**RGPD3 RanBP2-like and GRIP domain-containing protein 3, Homo sapiens**

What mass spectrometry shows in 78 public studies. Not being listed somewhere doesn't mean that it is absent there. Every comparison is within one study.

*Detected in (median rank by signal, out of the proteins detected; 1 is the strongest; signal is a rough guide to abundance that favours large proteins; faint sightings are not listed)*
* skin-derived mast cells  rank 620 of 4100 (1 study)
* aortic smooth muscle cells  rank 880 of 5300 (1 study)
* Mast97 cells  rank 1400 of 8700 (1 study)
* SEM cells  rank 1500 of 8100 (1 study)
* MAST109 cells  rank 1600 of 8700 (1 study)
* KCNR cells  rank 1600 of 8700 (1 study)
* OPM-2 cells  rank 1600 of 8100 (1 study)
* colorectal tumor  rank 1900 of 10000 (1 study)
* LP-1 cells  rank 1700 of 8100 (1 study)
* OCI cells  rank 1200 of 2900 (1 study)
* Caki-1 cells  rank 1400 of 2200 (1 study)
* MO3.13 cells  rank 1200 of 1700 (1 study)
* HepG2 cells  rank 2700 of 6700 (5 studies, 1700 to 4000)
* SH-SY5Y cells  rank 3000 of 7300 (4 studies, 1100 to 4900)
* HEK293 cells  rank 2800 of 6200 (8 studies, middle half 1100 to 2900)
* lung  rank 2500 of 4700 (1 study)
* MCF7 cells  rank 2500 of 4600 (4 studies, 840 to 5000)
* SCaBER cells  rank 2700 of 5400 (1 study)
* RH36 cells  rank 2500 of 4300 (1 study)
* ERα-CALUX cells  rank 2700 of 4700 (1 study)
* peripheral blood AML blasts  rank 2900 of 5500 (1 study)
* spleen  rank 2200 of 3200 (1 study)
* iPSC-derived macrophages  rank 2900 of 5300 (1 study)
* iPSC-derived endothelial cells  rank 3300 of 6700 (1 study)
* SW1990 cells  rank 3500 of 7000 (1 study)
* peripheral blood leukemia cells  rank 3200 of 5600 (3 studies, 3100 to 3400)
* memory T cells  rank 3200 of 5500 (1 study)
* breast tumor  rank 3000 of 4600 (1 study)
* HCT116 cells  rank 3500 of 6400 (2 studies, 2500 to 4500)
* H9 embryonic stem cells  rank 3000 of 4600 (1 study)
* HUVEC  rank 3500 of 6000 (1 study)
* RD cells  rank 3200 of 5100 (1 study)
* THP-1 macrophages  rank 3200 of 4800 (1 study)
* T cells  rank 3100 of 4400 (1 study)
* Caco-2 cells (Homo sapiens with Severe acute respiratory syndrome coronavirus 2)  rank 3300 of 4900 (1 study)
* AML blasts  rank 3400 of 5000 (1 study)
* MM.1S cells  rank 3500 of 5400 (1 study)
* WM239A cells  rank 4100 of 7200 (1 study)
* hippocampal graft (Homo sapiens with Mus musculus)  rank 4300 of 7600 (1 study)
* NB4 cells  rank 3800 of 6000 (1 study)
* embryonic stem cells  rank 4200 of 7200 (3 studies, 2000 to 4700)
* naive T cells  rank 3700 of 5400 (1 study)
* U-87 MG cells  rank 4500 of 7900 (2 studies, 4000 to 5000)
* A549 cells  rank 4000 of 6300 (2 studies, 3900 to 4100)
* lentoid bodies  rank 4700 of 8700 (1 study)
* MD55A3 cells  rank 4500 of 7700 (1 study)
* A375 cells  rank 4100 of 6200 (1 study)
* PC-3 cells  rank 4400 of 7200 (2 studies, 4000 to 4700)
* NCI-H929 cells  rank 4800 of 8500 (1 study)
* RKO cells  rank 4500 of 7400 (1 study)
* cardiac organoids  rank 4300 of 6600 (1 study)
* UT-7 cells  rank 4100 of 5900 (1 study)
* JJN-3 cells  rank 4900 of 8400 (1 study)
* PLB-985 cells  rank 4100 of 5900 (1 study)
* synovial fibroblasts  rank 4200 of 6000 (1 study)
* embryoid bodies  rank 5300 of 9500 (1 study)
* LNCaP AI cells  rank 4500 of 6700 (1 study)
* GAMG cells  rank 4900 of 7400 (1 study)
* foreskin fibroblasts  rank 5400 of 9000 (1 study)
* retinal pigment epithelium  rank 4900 of 7100 (1 study)
* A-498 cells  rank 5200 of 7400 (1 study)
* HaCaT cells  rank 5500 of 8400 (1 study)
* MDA-MB-231 cells  rank 6300 of 9400 (1 study)

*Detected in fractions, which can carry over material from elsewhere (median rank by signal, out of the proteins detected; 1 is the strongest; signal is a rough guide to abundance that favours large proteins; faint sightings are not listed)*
* RPE1 cells, DNA-protein cross-links  rank 280 of 2200 (1 study)
* naive pluripotent stem cells, chromatin  rank 770 of 5600 (1 study)

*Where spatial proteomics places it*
* nucleus, including speckles  NCI-H322 cells, U251 cells
* endoplasmic reticulum  HEK293 cells

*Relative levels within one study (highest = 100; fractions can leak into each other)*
* HPB-ALL cells 100, ALL-SIL cells 43, TMD5 cells 18, RPMI-8402 cells 17, down to NALM-6 cells 10

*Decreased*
* human HCT116 colorectal carcinoma cells; auranofin vs untreated control: quantified only in control (n=3)
* H9 human embryonic stem cells differentiating into induced neurons by NGN2 induction; day 2 vs day 0 of neuronal differentiation: 2.4× (n=2)
* H9 human embryonic stem cells differentiating into induced neurons by NGN2 induction; day 4 vs day 0 of neuronal differentiation: 1.3× (n=2)
* H9 human embryonic stem cells differentiating into induced neurons by NGN2 induction; day 6 vs day 0 of neuronal differentiation: 1.5× (n=2)
* H9 human embryonic stem cells differentiating into induced neurons by NGN2 induction; day 8 vs day 0 of neuronal differentiation: 1.3× (n=2)
* H9 human embryonic stem cells differentiating into induced neurons by NGN2 induction; day 10 vs day 0 of neuronal differentiation: 1.3× (n=2)
* human iPSC-derived endothelial cells vs human induced pluripotent stem cells; iPSC-derived endothelial cells (day 21) vs undifferentiated iPSCs: 2.4× (n=3)
* human Ff-I01 iPSCs differentiated into hepatocyte-like cells in 2D culture; day 11 of differentiation vs day 0 iPSCs: 1.4× (n=3)
* human Ff-I01 iPSCs differentiated into hepatocyte-like cells in 2D culture; day 13 of differentiation vs day 0 iPSCs: 1.6× (n=3)
* human Ff-I01 iPSCs differentiated into hepatocyte-like cells in 2D culture; day 21 of differentiation vs day 0 iPSCs: 2.1× (n=3)
* human MDA-MB-231 breast cancer cells; palbociclib (7 days) vs DMSO, in serum-containing medium: 1.4× (n=2)
* human MDA-MB-231 breast cancer cells; palbociclib (7 days) vs DMSO, serum-free medium for the last 24 h: 1.3× (n=3)

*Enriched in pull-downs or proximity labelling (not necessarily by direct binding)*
* anti-GFP pull-downs from human HCT116 cells; TSR1-GFP pull-down vs untagged control: 2.9× (n=3)
* streptavidin pull-downs of biotinylated proteins from human Jurkat T cells; Kv1.3-TurboID fusion pull-down vs non-TurboID control pull-down: quantified only in Kv1.3-TurboID (n=3)
* RIME pull-downs from human LNCaP prostate cancer cells; ARNTL pull-down vs IgG, cells in FBS: quantified only in ARNTL FBS (n=4)
* RIME pull-downs from human LNCaP prostate cancer cells; ARNTL pull-down vs IgG, cells treated with enzalutamide for 48 h: quantified only in ARNTL enzalutamide (n=4)

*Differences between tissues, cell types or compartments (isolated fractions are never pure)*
* Homo sapiens; foreskin fibroblasts vs H9 embryonic stem cells: 1.6× lower (n=3)
* Homo sapiens; foreskin fibroblasts vs HS980 embryonic stem cells: 1.3× lower (n=3)
* Homo sapiens; HUVECs vs iPSCs: 2.8× lower (n=3)
* Homo sapiens; MCF-7 vs HEK293 cells: 2× lower (n=3)